Mus musculus Ghitm (Growth hormone-inducible transmembrane protein)

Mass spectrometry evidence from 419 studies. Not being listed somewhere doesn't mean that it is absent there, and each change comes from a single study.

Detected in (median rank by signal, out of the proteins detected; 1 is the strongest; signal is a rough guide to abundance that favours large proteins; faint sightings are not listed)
Purkinje cells; rank 210 of 2600 (1 study)
hepatoma cells; rank 480 of 8600 (1 study)
sperm; rank 460 of 4200 (3 studies, 370 to 2400)
brainstem; rank 630 of 5000 (2 studies, 220 to 1000)
muscle-tendon junction; rank 590 of 3400 (1 study)
kidney tubules; rank 810 of 6100 (2 studies, 800 to 820)
left ventricle; rank 720 of 4700 (4 studies, 660 to 1200)
dorsal root ganglion; rank 1000 of 7900 (3 studies, 1000 to 2000)
BMA3.1A7 cells; rank 960 of 5500 (1 study)
small intestine epithelium; rank 840 of 4200 (2 studies, 790 to 900)
brown adipose tissue; rank 870 of 4500 (10 studies, middle half 580 to 1300)
MEF cells; rank 940 of 5100 (1 study)
reticulocytes; rank 610 of 2000 (1 study)
cancer-associated fibroblasts; rank 1000 of 5500 (1 study)
RAW264.7 cells; rank 1000 of 5300 (3 studies, 900 to 1900)
right ventricle; rank 980 of 4800 (4 studies, 690 to 3300)
skeletal muscle fibers; rank 610 of 1800 (1 study)
gastric epithelial cells; rank 950 of 4400 (1 study)
adipose tissue; rank 1200 of 6500 (1 study)
hematopoietic progenitor cells; rank 1300 of 6600 (1 study)
BV-2 cells; rank 1400 of 7100 (2 studies, 1200 to 1500)
large intestine; rank 1400 of 7300 (1 study)
jejunum; rank 1300 of 5400 (3 studies, 920 to 2700)
KPK cells; rank 1100 of 3700 (1 study)
brain endothelial cells; rank 1400 of 5800 (2 studies, 980 to 1700)
small intestine; rank 1400 of 6000 (2 studies, 640 to 2200)
spinal cord stem cell cultures; rank 1300 of 4900 (1 study)
retina; rank 1500 of 6100 (5 studies, 1200 to 2000)
neural retina; rank 1500 of 6200 (2 studies, 1400 to 1500)
J774A.1 cells; rank 1500 of 5900 (1 study)
IMG microglial cells; rank 1700 of 7700 (2 studies, 1600 to 1800)
cardiomyocytes; rank 1500 of 5800 (2 studies, 990 to 2000)
forebrain excitatory neurons; rank 1400 of 4700 (1 study)
heart; rank 1300 of 4200 (26 studies, middle half 1000 to 1500)
lymph node T cells; rank 1700 of 7000 (1 study)
NSC-34 cells; rank 1700 of 6300 (1 study)
glomeruli; rank 2100 of 9700 (1 study)
kidney; rank 1600 of 5800 (20 studies, middle half 1300 to 2300)
N9 microglia; rank 1700 of 6300 (1 study)
pancreatic islets; rank 2000 of 8400 (3 studies, 1400 to 3300)
intestinal epithelial cells; rank 1900 of 7300 (1 study)
kidney glomerulus; rank 2100 of 8800 (1 study)
subcutaneous adipose tissue; rank 2100 of 8700 (1 study)
osteoclasts; rank 1300 of 3400 (1 study)
cortical astrocytes; rank 1900 of 6500 (1 study)
hepatocytes; rank 1500 of 3900 (5 studies, 820 to 2400)
AML12 cells; rank 1800 of 5800 (2 studies, 1300 to 2400)
tibialis anterior muscle; rank 1300 of 3000 (1 study)
right atrium; rank 1800 of 5500 (2 studies, 660 to 3000)
skeletal muscle; rank 1500 of 3700 (10 studies, middle half 1300 to 2100)
left atrium; rank 1800 of 5300 (2 studies, 620 to 3000)
heart left ventricle; rank 1200 of 2200 (5 studies, 920 to 2000)
C2C12 cells; rank 1900 of 6100 (2 studies, 1800 to 2100)
superior mesenteric artery; rank 1200 of 2400 (1 study)
primary hepatocytes; rank 1800 of 4900 (2 studies, 1400 to 2100)
cortex; rank 2000 of 6700 (1 study)
splenic red pulp macrophages; rank 2000 of 6400 (1 study)
embryonic fibroblasts; rank 2000 of 6400 (19 studies, middle half 1700 to 2400)
spleen; rank 2200 of 7800 (8 studies, middle half 1600 to 2800)
bone marrow; rank 2200 of 7600 (2 studies, 1300 to 3100)
thoracic aorta; rank 2300 of 7900 (1 study)
gonadal adipose tissue; rank 2000 of 6400 (1 study)
gastrocnemius muscle; rank 1600 of 3800 (4 studies, 1200 to 2400)
primary neurons; rank 2400 of 9200 (1 study)
LLC cells; rank 1900 of 5500 (1 study)
soleus muscle; rank 1800 of 4900 (4 studies, 830 to 2800)
colon epithelial cells; rank 2000 of 5800 (4 studies, 1200 to 4400)
pancreas; rank 2300 of 7400 (2 studies, 1600 to 2900)
subcutaneous white adipose tissue; rank 2100 of 6100 (3 studies, 1700 to 2500)
MII oocytes; rank 1900 of 5200 (2 studies)
visceral adipose tissue; rank 2500 of 8700 (1 study)
bone marrow-derived macrophages; rank 2000 of 5600 (6 studies, 1300 to 2700)
bone marrow-derived macrophages (Mus musculus with Mycobacterium avium); rank 1300 of 2100 (1 study)
spinal cord macrophages; rank 2500 of 8400 (1 study)
activated splenocytes; rank 2000 of 5000 (1 study)
liver; rank 2100 of 5700 (47 studies, middle half 1700 to 2600)
intestine; rank 2200 of 6000 (4 studies, 1600 to 4300)
3T3-L1 adipocytes; rank 1300 of 2200 (1 study)
heart infarct border zone; rank 1500 of 2900 (1 study)
KP-1 cells; rank 1700 of 3600 (1 study)
late 1-cell embryo; rank 2100 of 5200 (2 studies, 1900 to 2200)
stomach; rank 2500 of 7700 (3 studies, 1600 to 2800)
peritoneal macrophages; rank 2400 of 6800 (1 study)
testis; rank 2200 of 5500 (6 studies, 630 to 3400)
cortical cultures; rank 1900 of 4200 (1 study)
sciatic nerve; rank 2400 of 6700 (4 studies, 2000 to 3000)
late 2-cell embryo; rank 2200 of 5200 (2 studies, 2100 to 2200)
peritoneal mast cells; rank 2100 of 4700 (1 study)
embryonic stem cells; rank 2300 of 5600 (13 studies, middle half 2000 to 3100)
cardiac outflow tract; rank 2400 of 6200 (1 study)
thymus; rank 2800 of 7900 (2 studies, 2600 to 2900)
LM3 cells; rank 2400 of 5800 (1 study)
Hepa 1-6 cells; rank 2400 of 6100 (2 studies, 1200 to 3700)
colon; rank 2900 of 8800 (3 studies, 2200 to 4400)
mIMCD3 cells; rank 2300 of 5400 (1 study)
calvarial osteoblasts; rank 2200 of 4800 (1 study)
cortical cultures (Mus musculus with Human alphaherpesvirus 1); rank 2000 of 4100 (1 study)
activated B cells; rank 2800 of 7800 (2 studies, 2100 to 3500)
intestinal organoids; rank 2400 of 5300 (2 studies, 2100 to 2600)
fibroblasts; rank 2900 of 7900 (1 study)
hippocampus; rank 2400 of 5700 (16 studies, middle half 2000 to 3000)
cultured microglia; rank 2700 of 7000 (1 study)
granulosa cells; rank 1800 of 3200 (1 study)
quadriceps muscle; rank 2200 of 4700 (2 studies, 1600 to 2900)
diaphragm; rank 2500 of 6100 (1 study)
tenocytes; rank 2600 of 6200 (1 study)
ovary; rank 2700 of 6900 (2 studies, 1800 to 3700)
astrocytes; rank 2600 of 6200 (1 study)
bEnd.3 cells; rank 2400 of 5300 (2 studies, 2200 to 2700)
lung; rank 3000 of 8200 (6 studies, 2300 to 4100)
cortical neurons; rank 2700 of 6500 (4 studies, 1900 to 4700)
spinal cord; rank 2400 of 5300 (2 studies, 1000 to 3800)
skin fibroblasts; rank 2500 of 5400 (1 study)
circle of Willis; rank 2100 of 4000 (1 study)
microglia; rank 2700 of 6100 (6 studies, 1100 to 4100)
NIH-3T3 cells; rank 2600 of 5800 (4 studies, 2300 to 3700)
primary myoblasts; rank 2200 of 4100 (1 study)
CD8+ T cells; rank 2900 of 6800 (10 studies, middle half 2700 to 3200)
Y1 cells; rank 2000 of 3400 (1 study)
naive CD8+ T cells; rank 2400 of 4700 (2 studies, 1900 to 3000)
brain; rank 2800 of 6400 (20 studies, middle half 2300 to 3500)
cytotoxic T cells; rank 2800 of 6400 (4 studies, 2500 to 3400)
forebrain; rank 3100 of 7600 (1 study)
colon epithelium (Mus musculus with Citrobacter rodentium); rank 2800 of 6300 (1 study)
mesangial cells; rank 2100 of 3500 (1 study)
ventral tegmental area; rank 2000 of 3200 (1 study)
liver sinusoidal endothelial cells; rank 2900 of 6500 (1 study)
striatum; rank 3000 of 6700 (4 studies, 2800 to 3300)
hippocampal neurons; rank 3100 of 7300 (2 studies, 2800 to 3400)
inhibitory forebrain neurons; rank 2200 of 3800 (1 study)
Paneth cells; rank 2500 of 4600 (1 study)
pancreatic cancer organoids; rank 2600 of 5100 (1 study)
gonadal white adipocytes; rank 3200 of 7600 (1 study)
glomerulus; rank 2400 of 4200 (3 studies, 930 to 3700)
T cells; rank 3200 of 7400 (1 study)
γδT17 cells; rank 2900 of 6100 (1 study)
CD4+ T cells; rank 3100 of 7100 (5 studies, 2000 to 4200)
cerebellum; rank 3000 of 6600 (5 studies, 1300 to 4200)
paw skin; rank 3100 of 6900 (2 studies, 2300 to 4000)
lineage-negative bone marrow cells; rank 2400 of 4000 (1 study)
alveolar macrophages; rank 2400 of 4000 (1 study)
hypothalamus; rank 3100 of 6700 (4 studies, 2600 to 4100)
podocytes; rank 2800 of 5500 (2 studies, 1600 to 4100)
Paneth cells (Mus musculus with Salmonella enterica); rank 2600 of 4600 (1 study)
muscle stem cells; rank 3000 of 5900 (2 studies, 2200 to 3700)
epididymal white adipose tissue; rank 3000 of 6200 (3 studies, 2500 to 3500)
preosteoclasts; rank 2900 of 5600 (1 study)
tendon; rank 2300 of 3600 (1 study)
prefrontal cortex; rank 3100 of 6200 (3 studies, 2300 to 3100)
CGR8 cells; rank 3000 of 6000 (1 study)
peritoneal exudate cells; rank 2700 of 4700 (1 study)
cerebral cortex; rank 3300 of 6900 (4 studies, 2100 to 3800)
B16 cells; rank 2900 of 5600 (1 study)
mast cells; rank 3200 of 6600 (1 study)
proximal colon; rank 3100 of 5900 (1 study)
GT1-7 cells; rank 2400 of 3700 (1 study)
Neuro-2a cells; rank 3300 of 6900 (3 studies, 1000 to 3600)
natural killer cells; rank 2700 of 4600 (2 studies, 2400 to 3100)
glomerular endothelial cells; rank 2600 of 4000 (1 study)
spinal cord neural stem cells; rank 3100 of 5400 (1 study)
embryo; rank 3100 of 5400 (2 studies, 2700 to 3500)
pluripotent stem cells; rank 3500 of 7000 (1 study)
gastruloids; rank 3000 of 5000 (1 study)
nucleus pulposus; rank 2700 of 4300 (1 study)
aorta; rank 2700 of 4200 (2 studies, 2200 to 3300)
pancreatic epithelial cells; rank 3100 of 5400 (1 study)
corpus callosum; rank 3100 of 5100 (2 studies, 3000 to 3100)
cultured hippocampal neurons; rank 2800 of 4400 (1 study)
head; rank 3300 of 5800 (1 study)
bone marrow monocytes; rank 2800 of 4200 (1 study)
macrophages; rank 3200 of 5500 (2 studies, 2800 to 3600)
round spermatids; rank 3200 of 5200 (1 study)
embryo head; rank 3800 of 7400 (1 study)
thalamus; rank 4200 of 8800 (1 study)
spermatocytes; rank 3700 of 7000 (1 study)
spermatogonia; rank 3800 of 7300 (1 study)
colon (Mus musculus with Citrobacter rodentium); rank 3100 of 4700 (1 study)
Th17 cells; rank 3100 of 4600 (2 studies, 2000 to 4100)
Th2 cells; rank 3900 of 7100 (1 study)
somites; rank 4000 of 7500 (1 study)
Ba/F3 cells; rank 3300 of 4900 (1 study)
spleen B cells; rank 3600 of 5900 (2 studies, 3600 to 3700)
pancreatic cancer cells; rank 4000 of 7100 (1 study)
immortalized macrophages; rank 3300 of 4900 (1 study)
MH22a cells; rank 3800 of 6300 (1 study)
distal colon; rank 3700 of 6000 (1 study)
lung fibroblasts; rank 4100 of 7100 (1 study)
ML-1 cells; rank 4100 of 7100 (1 study)
marginal zone B cells; rank 3400 of 4900 (1 study)
splenic marginal zone B cells; rank 3400 of 4900 (1 study)
blood progenitor cells; rank 4600 of 8300 (1 study)
B cells; rank 4100 of 6000 (1 study)
ileum; rank 4100 of 6100 (1 study)
posterior presomitic mesoderm; rank 4600 of 7400 (1 study)

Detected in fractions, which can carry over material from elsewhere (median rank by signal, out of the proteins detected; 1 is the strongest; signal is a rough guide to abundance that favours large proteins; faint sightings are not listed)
heart, mitochondria; rank 340 of 2200 (2 studies, 320 to 360)
brown adipose tissue, mitochondria; rank 500 of 4300 (1 study)
heart, membranes; rank 400 of 2700 (1 study)
small intestinal epithelial cells, membranes; rank 680 of 6400 (1 study)
brown adipocytes, mitochondria; rank 520 of 3200 (1 study)
C2C12 cells, nucleus; rank 750 of 5800 (1 study)
spleen, integral membranes; rank 620 of 2200 (1 study)
bone marrow, membranes; rank 1200 of 8500 (1 study)
retina, membranes; rank 1000 of 4200 (1 study)
mesothelial cells, membranes; rank 1200 of 6000 (1 study)
embryonic stem cells, nucleus; rank 1600 of 6700 (1 study)
hippocampus, synaptosomes; rank 2000 of 8100 (1 study)
cerebral cortex, synaptosomes; rank 2100 of 8100 (1 study)
striatum, synaptosomes; rank 2100 of 7800 (1 study)

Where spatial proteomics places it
mitochondrion; liver

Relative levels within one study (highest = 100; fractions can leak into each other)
BV-2 cells 100, cultured microglia 23, microglia 9
cerebellum 100, hippocampus 39, cerebral cortex 37
small intestine 100, heart 88, spleen 60, brain 56, down to liver 19
dorsal root ganglion 100, dorsal spinal cord 96, sciatic nerve 35, paw skin 14
fractions of 4T1 cells: motile vesicles 100, blebbisomes 50, 2800 g pellet 24, large extracellular vesicles 6, down to small extracellular vesicles 1

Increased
primary B cells from mouse lymph nodes, activated in culture; LPS + IL-4 stimulation vs naive: 1.6x (n=3)
primary B cells from mouse lymph nodes; MYCi361 vs untreated, both activated: 3.3x (n=3)
primary B cells from mouse lymph nodes; activated vs naive: 1.9x (n=3)
CD19+ B cells sorted from lymph nodes of adult C57BL/6 mice; LPS and IL-4 (24 h) vs naive: 1.7x (n=3)
B cells purified from lymph nodes of adult C57BL/6 mice; anti-CD40 (40 h) vs naive: 1.6x (n=3)
B cells purified from lymph nodes of adult C57BL/6 mice; anti-CD40 + IL-4 (40 h) vs naive: 1.8x (n=3)
B cells purified from lymph nodes of adult C57BL/6 mice; anti-IgM (40 h) vs naive: 2.2x (n=3)
B cells purified from lymph nodes of adult C57BL/6 mice; anti-IgM + anti-CD40 (40 h) vs naive: 1.8x (n=3); this study has 2 more such comparisons
membrane fraction of bone marrow cells from INR leukemic mice co-cultured with bone marrow endothelial cells; Compound 27 Elovl1 inhibitor (7 days) vs vehicle: 1.5x (n=3)
sorted CD45-intermediate B220-intermediate IgM-negative pro- and pre-B cell precursors from bone marrow of mice; leukemia with heterozygous mutant IL7R vs control pro/pre-B cells: quantified only in IL7R het leukemia (n=3)
brain of C57BL/6J mice; 4 weeks vs 1 week of age: 2.3x (n=9)
brown adipose tissue of adult mice; germline Ucp1 knockout vs wild type: 1.5x (n=8)
primary CD4+ T cells from mice transduced with an empty vector; CD3/CD28 activation for 24 h vs non-stimulated, empty vector: 1.8x (n=4)
primary CD4+ T cells from mice transduced with an empty vector; CD3/CD28 activation for 48 h vs non-stimulated, empty vector: 1.6x (n=4)
mouse embryonic fibroblasts and early iPSC colonies during reprogramming with Yamanaka factors; CYLD-deficient vs wild-type, day 3 of reprogramming: 2.2x (n=3)
mouse E14Tg2a embryonic stem cells; CHIR99021 only (PD0325901 withdrawn) for 3 days vs 2iL: 1.8x (n=3)
mouse E14Tg2a embryonic stem cells; PD0325901 only (CHIR99021 withdrawn) for 3 days vs 2iL: 1.8x (n=3)
gastrocnemius muscle of adult male mice; COX10 knockout vs wild type: 4.1x (n=3)
mouse H2.35 liver epithelial cells; 10 µM remdesivir vs infected DMSO control: 6.1x (n=3)
ultrapure mitochondria isolated from hearts of 11-week-old mice; Ssbp1 knockout vs control: 3.5x (n=5)
ultrapure mitochondria isolated from hearts of 17-week-old mice; Ssbp1 knockout vs control: 3.4x (n=5)
heart tissue of mice; heterozygous Chchd10 mutant knock-in vs wild type: 1.5x (n=4)
heart of young mice; cardiac-specific Cox10 knockout vs wild type: 1.6x (n=5)
Percoll-purified mitochondria from hearts of mice; Polrmt knockout vs control: 2.7x (n=9)
Percoll-purified mitochondria from hearts of mice; Tfam knockout vs control: 3.3x (n=2)
Percoll-purified mitochondria from hearts of mice; Mterf4 knockout vs control: 4.7x (n=4)
Percoll-purified mitochondria from hearts of mice; Lrpprc knockout vs control: 1.6x (n=3)
heart tissue of mice; Barth syndrome model vs wild type, both given solvent: 4x (n=3)
immortalized mouse macrophages (wild type); LPS (24 h) vs untreated: 1.9x (n=3)
immortalized mouse macrophages with CRISPR MARCKS knockout; LPS (24 h) vs untreated, in MARCKS knockout cells: 1.7x (n=3)
kidney of C57BL/6J mice; 4 weeks vs 1 week of age: 2.4x (n=10)
liver of mice; HPRT1 DsiRNA lipid nanoparticles vs no lipid nanoparticles, LDLR knockout: 1.8x (n=3)
ultrapure mitochondria isolated from liver of adult male C57BL/6N mice on a chow diet; IMT vs vehicle, both on a chow diet: 2x (n=3)
liver of C57BL/6J mice; 4 weeks vs 1 week of age: 2x (n=10)
livers of adult female mice after 24 h fasting; hepatocyte Tsc1 knockout with RagA GTP vs wild type: 1.6x (n=4)
liver of female Lal-/- (lysosomal acid lipase-deficient) mice; lanifibranor (30 mg/kg, 21 days) vs vehicle: 2.1x (n=4)
liver of mice; liver-specific Lonp1 knockout vs wild type: 5.7x (n=3)
mouse macrophages in culture; Neisseria OMVs (50 µg/mL, 24 h) vs PBS: 1.6x (n=3)
macrophages differentiated in culture from mouse Hoxb8 progenitors with M-CSF; poly(I:C) (10 µg/ml, 24 h) vs untrained: 3.6x (n=4)
cultured primary mouse mast cells; IgE and IL-33 vs untreated: 1.6x (n=4)
mouse embryonic fibroblast (MEF) cells; osmotic stress (sucrose 450 mosm/L, 24 h) vs control medium, both mock transfected: 2.1x (n=5)
mouse embryonic fibroblast (MEF) cells; osmotic stress (sucrose 450 mosm/L, 24 h) vs control medium, both Bpgm knockdown: 1.8x (n=5)
allograft tumors of mouse melanoma cells grown in C57BL/6 mice; Ndufs4 knockout vs non-targeting control: 1.5x (n=4)
MutuDC dendritic cell line from mouse; CpG vs mock: 2.4x (n=3)
mouse NIH-3T3 fibroblasts; valinomycin vs vehicle: quantified only in Valinomycin (n=3)
primary hepatocytes isolated from liver of adult male C57BL/6NTac mice and 2D-cultured vs liver of adult male C57BL/6NTac mice; 24 h 2D culture of primary hepatocytes vs whole liver: quantified only in Cultured 24 h (n=8)
primary myoblasts isolated from mouse gastrocnemius muscle and expanded in culture; ERK inhibitor (24 h) vs DMSO: 2x (n=3)
back skin of adult mice; zileuton vs vehicle gel, both with imiquimod: 1.5x (n=6)
subcutaneous white adipose tissue of male C57BL/6J mice; cold (5 °C) vs thermoneutral (30 °C), 3 weeks: 2.1x (n=5)

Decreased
brown adipose tissue of mice; Emc3 knockout vs floxed control: 1.8x (n=3)
primary CD4+ T cells from mice transduced with a Foxk1 vector vs primary CD4+ T cells from mice transduced with an empty vector; FOXK1 overexpression vs empty vector, both activated with CD3/CD28 for 48 h: 1.7x (n=4)
EpCAM+ colonic epithelial cells sorted from distal colon of C57BL/6 mice; wild-type C. rodentium-attached cells (6 dpi) vs uninfected: 1.9x (n=3)
EpCAM+ colonic epithelial cells sorted from distal colon of C57BL/6 mice; CRM12 C. rodentium-attached cells (6 dpi) vs uninfected: 1.5x (n=3)
in vitro activated cytotoxic T lymphocytes from mouse, maintained in IL-2; Usp30 knockout vs wild type, IL-2 maintained: 1.6x (n=4)
mini-gut organoids grown from mouse Lgr5+ intestinal stem cells in Matrigel; differentiated enterocyte-like state (Wnt inhibition with IWP-2) vs crypt-like state (Wnt stimulation with CHIR99021): 1.5x (n=3)
mini-gut organoids grown in Matrigel from mouse Lgr5+ intestinal stem cells; differentiated (Wnt inhibition, IWP-2) vs crypt-like (Wnt stimulation, CHIR99021): 1.5x (n=3)
kidney of adult mice; unilateral ureteral obstruction vs sham operation: 2.3x (n=5)
kidney of male mice; ischemia-reperfusion injury vs sham, both on control diet: 1.6x (n=3)
liver of adult male CD2F1 mice; C26 tumour-bearing cachexia vs PBS control, both vehicle-treated: 6x (n=4)
mouse MBEC4 brain microvascular endothelial cells; low arginine vs normal arginine medium, both with DMSO: 1.7x (n=3)
mouse MBEC4 brain microvascular endothelial cells; GCN2iB vs DMSO, in normal arginine medium: 2.7x (n=3)
mouse MBEC4 brain microvascular endothelial cells; GCN2iB vs DMSO, in low arginine medium: 2.1x (n=3)
right ventricle of mice; Pkp2 conditional knockout vs control: 1.4x (n=5)
sorted male germ cells from mouse testis; early diplotene vs late pachytene spermatocytes: 1.7x (n=3)
superior mesenteric artery of 14-week-old mice; smooth muscle-specific LRP1 knockout vs wild type: quantified only in wild type (n=4)
testes of adult mice; Mov10l1 conditional knockout vs littermate control: 5.3x (n=5)
visceral white adipose tissue of adult male C57BL/6 mice; high-fat diet vs control diet: 1.9x (n=6)

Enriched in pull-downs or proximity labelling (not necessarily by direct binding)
streptavidin pull-downs of biotinylated proteins from isolated cortical blood vessels of adult mice with astrocyte-specific AAV expression; astrocyte TurboID endfoot pull-down vs tdTomato control pull-down, both PBS-injected: quantified only in TurboID PBS (n=3)
streptavidin pull-downs of V5-FZD4-BioID from mouse bEnd.3 brain endothelial cells vs streptavidin pull-downs of GFP-BioID from mouse bEnd.3 brain endothelial cells; FZD4-BioID pull-down vs GFP-BioID pull-down: 8.4x (n=2)

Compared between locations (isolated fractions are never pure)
extracellular vesicles from mouse 4T1 breast cancer cells; MoVes vs small EVs: 180x higher (n=3)
extracellular vesicles from mouse 4T1 breast cancer cells; MoVes vs large EVs: 16x higher (n=3)
Mus musculus; brain capillary fraction vs whole brain lysate: 1.6x higher (n=4)
Mus musculus; kidney vs brain: 1.4x higher (n=2)
Mus musculus; kidney vs brain: 1.5x higher (n=2)
Mus musculus; Lgr5-high cells vs Lgr5-low cells: 1.6x higher (n=12)
Mus musculus; lung vs kidney: quantified only in kidney (n=3)
mouse neural stem cells; nucleus vs cytosol: 1.9x higher (n=4)
Mus musculus; sorted mast cells vs total peritoneal exudate cells: 1.9x higher (n=6)
Mus musculus; podocytes vs endothelial cells: 2.8x higher (n=5)
heart tissue of mice; right atrium vs right ventricle: 1.5x higher (n=3)
Mus musculus; epithelial cell-enriched fraction vs whole jejunum tissue: 1.5x higher (n=9)
Mus musculus; somites vs anterior PSM: 3.5x higher (n=3)
soleus muscle of mice, dissected into parts; tendon vs muscle-tendon junction: 3.6x lower (n=4)